## Mus musculus ETS domain-containing protein Elk-1 (Elk1)

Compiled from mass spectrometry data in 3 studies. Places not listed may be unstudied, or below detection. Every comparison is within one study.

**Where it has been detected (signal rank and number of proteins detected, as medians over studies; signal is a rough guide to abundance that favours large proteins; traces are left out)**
- cardiomyocytes [rank 620 of 910 (1 study)]

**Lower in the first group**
- splenic follicular B cells from mice, sorted and activated in culture with anti-IgM and IL-4 for 24 h | Myc knockout vs control | quantified only in Control (n=3)

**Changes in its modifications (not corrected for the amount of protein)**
- S325 and/or S327 phosphorylation (P41969): mouse 3T3-L1 adipocytes differentiated in culture | insulin (100 nM, 10 min) vs no insulin, in dexamethasone-treated cells | 1.7-fold lower (n=4)
- S325 and/or S327 phosphorylation (P41969): mouse 3T3-L1 adipocytes differentiated in culture | dexamethasone vs untreated, both unstimulated | 2-fold higher (n=4)